Major pollen allergen Car b 1 isoforms 1A and 1B (LOC100280979) in Zea mays

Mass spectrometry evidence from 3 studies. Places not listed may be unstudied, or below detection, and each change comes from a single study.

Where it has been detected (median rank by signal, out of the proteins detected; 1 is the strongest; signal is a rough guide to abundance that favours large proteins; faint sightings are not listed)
leaf [no. 500 of 1500 (2 studies, 420 to 580)]
root [no. 2200 of 5200 (1 study)]

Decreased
low nitrogen (10% N) vs high nitrogen (100% N) — leaves of popcorn inbred line P2 (high nitrogen use efficiency) at V6 stage — 2.3× (n=3)